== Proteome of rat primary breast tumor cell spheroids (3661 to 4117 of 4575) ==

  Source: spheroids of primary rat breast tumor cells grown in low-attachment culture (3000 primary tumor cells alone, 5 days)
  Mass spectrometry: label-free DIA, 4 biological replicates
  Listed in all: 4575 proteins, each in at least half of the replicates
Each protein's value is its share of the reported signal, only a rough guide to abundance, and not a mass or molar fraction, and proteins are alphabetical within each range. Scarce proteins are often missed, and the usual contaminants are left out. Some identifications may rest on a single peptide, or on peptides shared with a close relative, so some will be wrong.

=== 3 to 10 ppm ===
Abcb8 (Mitochondrial potassium channel ATP-binding subunit); Abcc4 (ATP-binding cassette subfamily C member 4); Abhd10 (Palmitoyl-protein thioesterase ABHD10, mitochondrial); Abitram (Protein Abitram); Acbd6 (Acyl-CoA-binding domain-containing protein 6); Accs (1-aminocyclopropane-1-carboxylate synthase); Actr3b (Actin related protein 3B); Adgre5 (Adhesion G protein-coupled receptor E5); Adissp (Adipose-secreted signaling protein); Afdn (Afadin); Akt2 (RAC-beta serine/threonine-protein kinase); Alg1 (ALG1, chitobiosyldiphosphodolichol beta-mannosyltransferase); Anapc5 (Anaphase-promoting complex subunit 5); Angpt4 (Angiopoietin 4); Ankle2 (Ankyrin repeat and LEM domain-containing protein 2); Ankrd13a (Ankyrin repeat domain 13a); Ap4s1 (AP complex subunit sigma).
Aplp2 (Amyloid beta precursor like protein 2); Arhgap18 (Rho GTPase activating protein 18); Arhgap5 (Rho GTPase activating protein 5); Arhgef10l (Rho guanine nucleotide exchange factor 10 like); Arih2 (RBR-type E3 ubiquitin transferase); Arl2bp (ADP-ribosylation factor-like protein 2-binding protein); Armc6 (Armadillo repeat containing 6); Armh3 (Armadillo-like helical domain containing 3); Atp23 (Mitochondrial inner membrane protease ATP23); Atp7a (Copper-transporting ATPase 1); Avl9 (AVL9 cell migration associated); B3galt6 (Hexosyltransferase); Bckdk (Branched-chain alpha-ketoacid dehydrogenase kinase); Bcl10 (B-cell lymphoma/leukemia 10); Becn1 (Beclin-1); Bnip3 (BCL2 interacting protein 3); Borcs5 (BLOC-1-related complex subunit 5).
Borcs6 (BLOC-1-related complex subunit 6); Bphl (Biphenyl hydrolase like); Brd4 (Bromodomain containing 4); Bri3bp (Bri3 binding protein); Bsdc1 (BSD domain containing 1); Bysl (Bystin); C2cd2l (C2CD2-like); C5h1orf122 (RIKEN cDNA 1110065P20 gene); Camsap2 (Calmodulin-regulated spectrin-associated protein 2); Cars2 (cysteine--tRNA ligase); Casp9 (Caspase-9); Cc2d1a (Coiled-coil and C2 domain-containing protein 1A); Cc2d1b (Coiled-coil and C2 domain-containing protein 1B); Ccar1 (Cell division cycle and apoptosis regulator 1); Ccar2 (Cell cycle and apoptosis regulator 2); Ccdc126 (Coiled-coil domain containing 126); Ccn1 (CCN family member 1).
Ccndbp1 (Cyclin-D1-binding protein 1); Cd14 (Monocyte differentiation antigen CD14); Cd40 (Tumor necrosis factor receptor superfamily member 5); Cdc34 (Cell division cycle 34, ubiqiutin conjugating enzyme); Cdc42ep1 (Cdc42 effector protein 1); Cdh13 (Cadherin 13); Cdkn2aip (CDKN2A-interacting protein); Cep43 (Centrosomal protein 43); Chac2 (Putative glutathione-specific gamma-glutamylcyclotransferase 2); Champ1 (Chromosome alignment maintaining phosphoprotein 1); Chchd7 (Coiled-coil-helix-coiled-coil-helix domain containing 7); Chmp7 (Charged multivesicular body protein 7); Chpf2 (Hexosyltransferase); Ciao2b (Cytosolic iron-sulfur assembly component 2B); Cic (Capicua transcriptional repressor); Clec11a (C-type lectin domain family 11 member A); Cmas (N-acylneuraminate cytidylyltransferase).
Cmc2 (COX assembly mitochondrial protein); Cmip (C-Maf-inducing protein); Cnot10 (CCR4-NOT transcription complex subunit 10); Cnrip1 (CB1 cannabinoid receptor-interacting protein 1); Cntn1 (Contactin-1); Cog1 (Conserved oligomeric Golgi complex subunit 1); Cog4 (Conserved oligomeric Golgi complex subunit 4); Cpa1/Cpb1 (Carboxypeptidase A1); Cpeb4 (Cytoplasmic polyadenylation element binding protein 4); Crtc2 (CREB-regulated transcription coactivator 2); Cryzl1 (Crystallin zeta like 1); Cstf1 (Cleavage stimulation factor subunit 1); Ctdnep1 (CTD nuclear envelope phosphatase 1); Ctdp1 (protein-serine/threonine phosphatase); Cux1 (Homeobox protein cut-like 1); Cwc27 (Spliceosome-associated protein CWC27 homolog); Cxcl2 (C-X-C motif chemokine 2).
Cyp4b1 (Cytochrome P450 4B1); Cyp4f5 (Cytochrome P450 4F5); D2hgdh (D-2-hydroxyglutarate dehydrogenase, mitochondrial); Dbn1 (Drebrin); Dcxr (L-xylulose reductase); Ddx21 (Nucleolar RNA helicase 2); Dffa (DNA fragmentation factor subunit alpha); Dglucy (D-glutamate cyclase); Dhx16 (RNA helicase); Dhx36 (ATP-dependent DNA/RNA helicase DHX36); Dhx58 (RNA helicase); Dhx9 (RNA helicase); Dip2b (Disco-interacting protein 2 homolog B); Dkk3 (Dickkopf WNT signaling pathway inhibitor 3); Dlgap5 (DLG associated protein 5); Dnaaf5 (Dynein, axonemal, assembly factor 5); Dnaja3 (DnaJ heat shock protein family (Hsp40) member A3).
Dnph1 (5-hydroxymethyl-dUMP N-hydrolase); Dtd2 (D-aminoacyl-tRNA deacylase); Dut (Deoxyuridine 5'-triphosphate nucleotidohydrolase); Edc3 (Enhancer of mRNA-decapping protein 3); Efr3a (EFR3 homolog A); Ehd3 (EH domain-containing protein 3); Eif2d (Eukaryotic translation initiation factor 2D); Eloa (Elongin-A); Elovl1 (Elongation of very long chain fatty acids protein 1); Endod1 (Endonuclease domain containing 1); ENSRNOG00000062438 (Importin 11); ENSRNOG00000063280 (Ribosomal protein S5 C-terminal domain-containing protein); ENSRNOG00000066358 (Nuclear export mediator factor); ENSRNOG00000066755 (RRM domain-containing protein); ENSRNOG00000069813 (Guanine nucleotide-binding protein G(I)/G(S)/G(T) subunit beta-1); Eny2 (Transcription and mRNA export factor ENY2); Ep300 (histone acetyltransferase).
Eps8 (Epidermal growth factor receptor kinase substrate 8); Ercc1 (ERCC excision repair 1, endonuclease non-catalytic subunit); Ero1b (Endoplasmic reticulum oxidoreductase 1 beta); Exd2 (Exonuclease 3'-5' domain containing 2); Exoc7 (Exocyst complex component 7); Ext2 (Exostosin glycosyltransferase 2); Fam241b (Family with sequence similarity 241 member B); Fam76b (Family with sequence similarity 76, member B); Fam8a1 (Family with sequence similarity 8, member A1); Fbxl20 (F-box/LRR-repeat protein 20); Fbxo4 (F-box protein 4); Fbxw11 (F-box and WD repeat domain containing 11); Fbxw17 (F-box and WD-40 domain protein 17); Fermt3 (FERM domain containing kindlin 3); Fgf2 (Fibroblast growth factor 2); Flot2 (Flotillin-2); Fnbp1l (Formin-binding protein 1-like).
Frmd8 (FERM domain-containing protein 8); Fto (Alpha-ketoglutarate-dependent dioxygenase FTO); Gamt (Guanidinoacetate N-methyltransferase); Gcc1 (GRIP and coiled-coil domain containing 1); Get1 (Guided entry of tail-anchored proteins factor 1); Ggt1 (Glutathione hydrolase 1 proenzyme); Ggta1 (N-acetyllactosaminide alpha-1,3-galactosyltransferase); Ghdc (GH3 domain containing); Gnai1 (Guanine nucleotide-binding protein G(i) subunit alpha-1); Gne (Bifunctional UDP-N-acetylglucosamine 2-epimerase/N-acetylmannosamine kinase); Gpsm1 (G-protein-signaling modulator 1); Gripap1 (GRIP1-associated protein 1); Grk2 (Beta-adrenergic receptor kinase 1); Gtf2f1 (General transcription factor IIF subunit 1); H2ax (Histone H2A); Hacd2 (Very-long-chain (3R)-3-hydroxyacyl-CoA dehydratase); Hdac8 (Histone deacetylase 8).
Hdhd3 (Haloacid dehalogenase-like hydrolase domain-containing protein 3); Heatr5a (HEAT repeat containing 5A); Heatr5b (HEAT repeat containing 5B); Hgf (Hepatocyte growth factor); Hgh1 (Protein HGH1 homolog); Hgsnat (Heparan-alpha-glucosaminide N-acetyltransferase); Higd2a (HIG1 hypoxia inducible domain family, member 2A); Hspbap1 (HSPB1-associated protein 1); Icmt (Protein-S-isoprenylcysteine O-methyltransferase); Ifit1 (Interferon-induced protein with tetratricopeptide repeats 1); Igsf8 (Immunoglobulin superfamily, member 8); Ikbkb (Inhibitor of nuclear factor kappa-B kinase subunit beta); Ilkap (Integrin-linked kinase-associated serine/threonine phosphatase 2C); Ints3 (Integrator complex subunit 3); Ipo13 (Importin-13); Irak4 (Interleukin-1 receptor-associated kinase 4); Irgq (Immunity-related GTPase Q).
Isoc1 (Isochorismatase domain-containing protein 1); Isoc2 (Isochorismatase domain-containing protein 2); Isyna1 (Inositol-3-phosphate synthase 1); Itsn2 (Intersectin 2); Jun (Transcription factor Jun); Kif3b (Kinesin-like protein); Kirrel1 (Kin of IRRE-like protein 1); Klc4 (Kinesin light chain 4); Klhl13 (Kelch-like family member 13); Kyat1 (Kynurenine--oxoglutarate transaminase 1); Kyat3 (Kynurenine--oxoglutarate transaminase 3); Lamc2 (Laminin subunit gamma 2); Lars2 (leucine--tRNA ligase); Lclat1 (Lysocardiolipin acyltransferase 1); Lcn2 (Neutrophil gelatinase-associated lipocalin); Ldaf1 (Lipid droplet assembly factor 1); Lemd3 (LEM domain containing 3).
Limd2 (LIM domain-containing protein 2); Lmbrd1 (Lysosomal cobalamin transport escort protein LMBD1); LOC100366030 (RCG37858-like); LOC102547850 (15 kDa interferon-responsive protein-like); LOC120100586 (Late cornified envelope protein 1C-like); LOC680385 (Similar to Sjogren syndrome antigen B); Lrba (LPS responsive beige-like anchor protein); Lrch1 (Leucine rich repeats and calponin homology domain containing 1); Lrch3 (Leucine rich repeats and calponin homology domain containing 3); Lrmda (Leucine rich melanocyte differentiation associated); Lrrc8a (Volume-regulated anion channel subunit LRRC8A); Lsm14b (LSM family member 14B); Lsm5 (U6 snRNA-associated Sm-like protein LSm5); Lztfl1 (Leucine zipper transcription factor-like protein 1); Macrod1 (ADP-ribose glycohydrolase MACROD1); Magohb (Mago homolog B, exon junction complex subunit); Maip1 (m-AAA protease-interacting protein 1, mitochondrial).
Map4k3 (Mitogen-activated protein kinase kinase kinase kinase 3); Mapkap1 (Target of rapamycin complex 2 subunit MAPKAP1); Mark2 (Serine/threonine-protein kinase MARK2); Mcmbp (Mini-chromosome maintenance complex-binding protein); Mea1 (Male-enhanced antigen 1); Mecp2 (Methyl-CpG-binding protein 2); Metap1d (Methionine aminopeptidase); Mettl2 (tRNA N(3)-methylcytidine methyltransferase); Mettl26 (Methyltransferase-like 26); Mettl7a (Methyltransferase like 7A); Mettl9 (Methyltransferase like 9); Mical2 ([F-actin]-monooxygenase MICAL2); Mif4gd (MIF4G domain-containing protein); Miga2 (Mitoguardin 2); Mms19 (MMS19 nucleotide excision repair protein); Mob2 (MOB kinase activator 2); Mov10 (RNA helicase).
Mpc1 (Mitochondrial pyruvate carrier 1); Mrfap1 (MORF4 family-associated protein 1); Mrgprf (Mas-related G-protein coupled receptor member F); Mrpl23 (Large ribosomal subunit protein uL23m); Mrpl30 (Large ribosomal subunit protein uL30m); Mrps15 (Small ribosomal subunit protein uS15m); Mrps18a (Mitochondrial ribosomal protein S18A); Mrps30 (Mitochondrial ribosomal protein S30); Mrps33 (Mitochondrial ribosomal protein S33); Msto1 (Misato mitochondrial distribution and morphology regulator 1); Mta1 (Metastasis-associated protein MTA1); Mtmr1 (Phosphatidylinositol-3,5-bisphosphate 3-phosphatase); Mtmr9 (Myotubularin related protein 9); Myl3 (Myosin light chain 3); Naa11 (N-alpha-acetyltransferase 11); Naa35 (N-alpha-acetyltransferase 35, NatC auxiliary subunit); Naf1 (H/ACA ribonucleoprotein complex non-core subunit NAF1).
Naprt (Nicotinate phosphoribosyltransferase); Ncapg (Non-SMC condensin I complex, subunit G); Ndel1 (Nuclear distribution protein nudE-like 1); Ndufa12 (NADH dehydrogenase [ubiquinone] 1 alpha subcomplex subunit 12); Ndufa3 (NADH dehydrogenase [ubiquinone] 1 alpha subcomplex subunit 3); Ndufb6 (NADH dehydrogenase [ubiquinone] 1 beta subcomplex subunit 6); Nectin2 (Nectin cell adhesion molecule 2); Nelfa (Negative elongation factor complex member A); Nelfcd (Negative elongation factor complex member C/D); Nipa1 (NIPA magnesium transporter 1); Nle1 (Notchless protein homolog 1); Nudt1 (Oxidized purine nucleoside triphosphate hydrolase); Nup205 (Nucleoporin 205); Nup58 (Nucleoporin p58/p45); Nup98 (Nuclear pore complex protein Nup98-Nup96); Nxf1 (Nuclear RNA export factor 1); Omd (Osteomodulin).
Ormdl3 (ORM1-like protein 3); Osbpl2 (Oxysterol-binding protein); Otud7b (ubiquitinyl hydrolase 1); Oxr1 (Oxidation resistance protein 1); Oxsm (3-oxoacyl-[acyl-carrier-protein] synthase, mitochondrial); Pacs2 (Phosphofurin acidic cluster sorting protein 2); Pafah2 (Platelet-activating factor acetylhydrolase 2, cytoplasmic); Pcdh1 (Protocadherin 1); Pcdh7 (Protocadherin 7); Pcdhga5 (Protocadherin gamma subfamily A, 1); Pdp1 ([Pyruvate dehydrogenase [acetyl-transferring]]-phosphatase 1, mitochondrial); Peak1 (Pseudopodium-enriched atypical kinase 1); Pex13 (Peroxisomal membrane protein PEX13); Pex3 (Peroxisomal biogenesis factor 3); Piezo1 (Piezo-type mechanosensitive ion channel component 1); Pik3c3 (Phosphatidylinositol 3-kinase catalytic subunit type 3); Pik3r1 (Phosphatidylinositol 3-kinase regulatory subunit alpha).
Pip5k1a (Phosphatidylinositol 4-phosphate 5-kinase type-1 alpha); Pla2g6 (85/88 kDa calcium-independent phospholipase A2); Plekhf1 (Pleckstrin homology domain-containing family F member 1); Plrg1 (Pleiotropic regulator 1); Poln (DNA polymerase nu); Ppcs (Phosphopantothenoylcysteine synthetase); Ppp1r11 (E3 ubiquitin-protein ligase PPP1R11); Ppp1r12c (Protein phosphatase 1 regulatory subunit); Ppp1r13l (Protein phosphatase 1, regulatory subunit 13 like); Ppp1r21 (Protein phosphatase 1 regulatory subunit 21); Ppp1r8 (Protein phosphatase 1, regulatory subunit 8); Ppp1r9b (Neurabin-2); Pptc7 (Protein phosphatase); Ppwd1 (Peptidylprolyl isomerase domain and WD repeat containing 1); Prepl (Prolyl endopeptidase-like); Procr (Endothelial protein C receptor); Prpf40a (Pre-mRNA processing factor 40 homolog A).
Psen2 (Presenilin-2); Pten (Phosphatidylinositol 3,4,5-trisphosphate 3-phosphatase and dual-specificity protein phosphatase PTEN); Pus10 (tRNA pseudouridine(55) synthase); Pygo2 (Pygopus family PHD finger 2); Q5M951 (UPF0688 protein C1orf174 homolog); Qrich1 (Glutamine-rich 1); Rab28 (Ras-related protein Rab-28); Rab43 (Ras-related protein Rab-43); Rabac1 (Prenylated Rab acceptor protein 1); Rabep1 (Rab GTPase-binding effector protein 1); Rabepk (Rab9 effector protein with kelch motifs); Rabgap1l (RAB GTPase activating protein 1-like); Rabgef1 (RAB guanine nucleotide exchange factor 1); Raf1 (RAF proto-oncogene serine/threonine-protein kinase); Ralgapb (Ral GTPase-activating protein subunit beta); Ranbp9 (RAN binding protein 9); Rbks (Ribokinase).
Reck (Reversion-inducing-cysteine-rich protein with kazal motifs); Reep4 (Receptor expression-enhancing protein 4); Relch (RAB11 binding and LisH domain, coiled-coil and HEAT repeat containing); Rfc4 (Replication factor C subunit 4); RGD1310429 (Similar to Protein Njmu-R1); Rgs10 (Regulator of G-protein signaling 10); Rgs3 (Regulator of G-protein signaling 3); Rhoq (Rho-related GTP-binding protein RhoQ); Rint1 (RAD50 interactor 1); Ripk2 (Receptor-interacting serine/threonine-protein kinase 2); Rmc1 (Regulator of MON1-CCZ1); Rnf126 (RING-type E3 ubiquitin transferase); Rnf2 (E3 ubiquitin-protein ligase RING2); Rnf31 (RBR-type E3 ubiquitin transferase); Rpp30 (Ribonuclease P/MRP subunit p30); Rprd1a (Regulation of nuclear pre-mRNA domain-containing protein); Rpusd2 (RNA pseudouridine synthase domain containing 2).
Rras2 (RAS related 2); Rtn4ip1 (Reticulon 4 interacting protein 1); Rufy3 (Protein RUFY3); Saal1 (Bq135360); Sardh (Sarcosine dehydrogenase, mitochondrial); Sars2 (serine--tRNA ligase); Scarf2 (Scavenger receptor class F, member 2); Scrn2 (Secernin-2); Sec11c (Signal peptidase complex catalytic subunit SEC11C); Sec14l2 (SEC14-like protein 2); Selenon (Selenoprotein N); Selenop (Selenoprotein P); Selenot (Thioredoxin reductase-like selenoprotein T); Serpina3n (Serine protease inhibitor A3N); Serpinb13 (Serpin family B member 13); Sestd1 (SEC14 and spectrin domain containing 1); Sf3b6 (Splicing factor 3B, subunit 6).
Sgcb (Beta-sarcoglycan); Sgcd (Sarcoglycan, delta); Sh2b1 (SH2B adapter protein 1); Sh3pxd2a (SH3 and PX domains 2A); Shc1 (SHC-transforming protein 1); Slc1a4 (Amino acid transporter); Slc25a51 (Mitochondrial nicotinamide adenine dinucleotide transporter SLC25A51); Slc2a3 (Solute carrier family 2, facilitated glucose transporter member 3); Slc35e1 (Solute carrier family 35 member E1); Slc41a3 (Solute carrier family 41 member 3); Slc9a6 (Sodium/hydrogen exchanger 6); Slfn13 (Schlafen family member 13); Slfn4 (Schlafen family member 4); Slfn5 (Schlafen family member 5); Smad4 (Mothers against decapentaplegic homolog 4); Smap1 (Small ArfGAP 1); Smap2 (Small ArfGAP2).
Smarcc2 (SWI/SNF related, matrix associated, actin dependent regulator of chromatin, subfamily c, member 2); Smc1a (Structural maintenance of chromosomes protein 1A); Smc3 (Structural maintenance of chromosomes protein 3); Smim26 (Small integral membrane protein 26); Smu1 (WD40 repeat-containing protein SMU1); Snrnp70 (U1 small nuclear ribonucleoprotein 70 kDa); Snx15 (Sorting nexin-15); Snx17 (Sorting nexin-17); Sp1 (Transcription factor Sp1); Spag7 (Sperm-associated antigen 7); Srd5a3 (Polyprenal reductase); Srr (Serine racemase); Srsf10 (Serine and arginine rich splicing factor 10); Ssrp1 (FACT complex subunit SSRP1); Stard5 (StAR-related lipid transfer domain containing 5); Strn4 (Striatin 4); Stxbp2 (Syntaxin-binding protein 2).
Sufu (Suppressor of fused homolog); Sun2 (Sad1 and UNC84 domain containing 2); Supt6h (Transcription elongation factor spt6); Surf1 (Surfeit locus protein 1); Sympk (Symplekin); Synj1 (Synaptojanin-1); Synj2 (Synaptojanin-2); Tab1 (TGF-beta activated kinase 1/MAP3K7 binding protein 1); Tacc3 (Transforming, acidic coiled-coil containing protein 3); Taok1 (Serine/threonine-protein kinase TAO1); Tapt1 (Transmembrane anterior posterior transformation 1); Tbc1d10a (TBC1 domain family, member 10a); Tbc1d20 (TBC1 domain family, member 20); Tbc1d8b (TBC1 domain family member 8B); Tbcel (Tubulin-specific chaperone cofactor E-like protein); Tbk1 (TANK-binding kinase 1); Tbl1xr1 (TBL1X receptor 1).
Tbpl1 (TATA box-binding protein-like 1); Tcof1 (Treacle ribosome biogenesis factor 1); Telo2 (Telomere length regulation protein TEL2 homolog); Thnsl2 (Threonine synthase-like 2); Thrap3 (Thyroid hormone receptor-associated protein 3); Tie1 (receptor protein-tyrosine kinase); Timm10b (Mitochondrial import inner membrane translocase subunit Tim10 B); Timm22 (Mitochondrial import inner membrane translocase subunit Tim22); Tmem147 (BOS complex subunit TMEM147); Tmem168 (Transmembrane protein 168); Tmem205 (Transmembrane protein 205); Tmem259 (Transmembrane protein 259); Tmem41b (Transmembrane protein 41B); Tmem63a (Transmembrane protein 63a); Tmem65 (RGD1563224 protein); Tmem97 (Sigma intracellular receptor 2); Tnip1 (TNFAIP3 interacting protein 1).
Tomm5 (Translocase of outer mitochondrial membrane 5); Tor3a (Torsin-3A); Tp53 (Cellular tumor antigen p53); Tpcn1 (Two pore calcium channel protein 1); Tpr (Nucleoprotein TPR); Tradd (Tumor necrosis factor receptor type 1-associated DEATH domain protein); Traf2 (TNF receptor-associated factor); Tram1 (Translocating chain-associated membrane protein 1); Trim32 (RING-type E3 ubiquitin transferase); Trim59 (Tripartite motif-containing 59); Trip12 (E3 ubiquitin-protein ligase TRIP12); Trmt10c (tRNA methyltransferase 10 homolog C); Trmt5 (tRNA (guanine(37)-N1)-methyltransferase); Tsc2 (Tuberin); Tsen15 (tRNA splicing endonuclease subunit 15); Tspan4 (Tetraspanin); Ttc27 (Tetratricopeptide repeat protein 27).
Txndc15 (Thioredoxin domain-containing protein 15); Ubap1 (Ubiquitin-associated protein 1); Ubl7 (Ubiquitin-like 7); Ubp1 (Upstream binding protein 1); Ubr1 (E3 ubiquitin-protein ligase); Ubr2 (E3 ubiquitin-protein ligase); Usp18 (ubiquitinyl hydrolase 1); Usp24 (ubiquitinyl hydrolase 1); Usp3 (Ubiquitin carboxyl-terminal hydrolase); Uvrag (UV radiation resistance associated); Uxs1 (UDP-glucuronic acid decarboxylase 1); Vamp2 (Vesicle-associated membrane protein 2); Vangl1 (Vang-like protein); Vipas39 (Spermatogenesis-defective protein 39 homolog); Vps37a (VPS37A subunit of ESCRT-I); Vps37c (VPS37C subunit of ESCRT-I); Wars2 (tryptophan--tRNA ligase).
Wbp11 (WW domain-binding protein 11); Wdhd1 (WD repeat and HMG-box DNA binding protein 1); Wdr18 (WD repeat-containing protein 18); Wdr48 (WD repeat-containing protein 48); Wdr70 (WD repeat-containing protein 70); Wdr81 (WD repeat-containing protein 81); Wfs1 (Wolframin ER transmembrane glycoprotein); Yrdc (Threonylcarbamoyl-AMP synthase); Ythdf1 (YTH domain-containing family protein); Ythdf2 (YTH domain-containing family protein); Zc2hc1a (Zinc finger, C2HC-type containing 1A); Zdhhc5 (Palmitoyltransferase ZDHHC5); Zfp428 (Zinc finger protein 428); Zfp598 (RING-type E3 ubiquitin transferase); Zmiz1 (Zinc finger, MIZ-type containing 1).